Title: nfkb2 – Nuclear factor NF-kappa-B p105 subunit in Danio rerio

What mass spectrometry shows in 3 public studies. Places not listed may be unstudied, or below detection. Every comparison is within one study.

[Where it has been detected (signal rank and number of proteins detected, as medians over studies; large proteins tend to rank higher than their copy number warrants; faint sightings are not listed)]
- larval trunk; rank 1700 of 6800 (1 study)
- atrium; rank 1600 of 5300 (1 study)
- ventricle; rank 2400 of 5000 (1 study)
- PAC2 cells; rank 3900 of 6400 (1 study)